== Fructose exposure and metabolites in mouse intestinal organoids ==

Mouse intestinal organoids on day 5 of secondary culture were given 10 mM D-fructose in IntestiCult growth medium for 24 hours, and compared with organoids given D-Hanks salt solution. The small intestine is the first site of dietary fructose metabolism: ketohexokinase phosphorylates fructose to fructose 1-phosphate, which aldolase B cleaves into dihydroxyacetone phosphate and glyceraldehyde, feeding glycolysis downstream of its main regulated steps. Intracellular metabolites were measured by HILIC LC-MS in negative ion mode.

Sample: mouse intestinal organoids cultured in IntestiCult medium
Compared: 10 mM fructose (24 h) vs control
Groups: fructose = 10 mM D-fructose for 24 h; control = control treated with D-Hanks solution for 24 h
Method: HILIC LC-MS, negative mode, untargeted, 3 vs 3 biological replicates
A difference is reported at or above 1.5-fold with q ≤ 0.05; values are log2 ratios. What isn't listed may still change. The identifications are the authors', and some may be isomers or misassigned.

Of 71 compounds compared, 10 were higher and 7 lower in “fructose” than in “control”.

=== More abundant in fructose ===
Lactic acid: +4.0, q=0.0001; Dihydroxyacetone phosphate: +3.1, q=2e-05; Fructose 1-phosphate: +3.0, q=9e-07; Fructose 6-phosphate: +2.4, q=5e-05; Citric acid: +1.2, q=0.0008; Thymine: +0.9, q=0.007; Glucose 6-phosphate: +0.9, q=0.01; Glutamine: +0.9, q=0.0009; LPG 16:0: +0.8, q=0.004; Erucic acid: +0.7, q=0.02.

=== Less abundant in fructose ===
Glutathione disulfide: -1.3, q=0.001; Fumaric acid: -1.2, q=0.01; PE 18:2_18:0: -1.1, q=0.007; Cysteine: -1.0, q=0.03; UTP: -0.8, q=0.02; dTTP: -0.8, q=0.01; UDP-N-acetylgalactosamine: -0.6, q=0.01.

The largest increases follow the fructolysis route: fructose 1-phosphate, the ketohexokinase product, and dihydroxyacetone phosphate rise together with lactate at the end of glycolysis. Fructose 6-phosphate and glucose 6-phosphate are also higher. Oxidized glutathione and cysteine are lower in fructose-treated organoids.